Title: Rattus norvegicus Dbil5 (Diazepam-binding inhibitor-like 5)

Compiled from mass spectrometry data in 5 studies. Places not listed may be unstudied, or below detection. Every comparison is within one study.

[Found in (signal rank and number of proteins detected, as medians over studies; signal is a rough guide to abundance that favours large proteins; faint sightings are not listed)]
• testis — #180 of 3000 (4 studies, 90 to 410)
• spermatids — #1100 of 4200 (1 study)
• spermatocytes — #1300 of 4300 (1 study)

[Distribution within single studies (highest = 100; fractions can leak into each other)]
• testis 100

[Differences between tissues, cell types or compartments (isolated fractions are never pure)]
• testis vs liver, both fresh frozen — Rattus norvegicus — quantified only in testis frozen (n=4)
• testis vs kidney — Rattus norvegicus — quantified only in testis (n=4)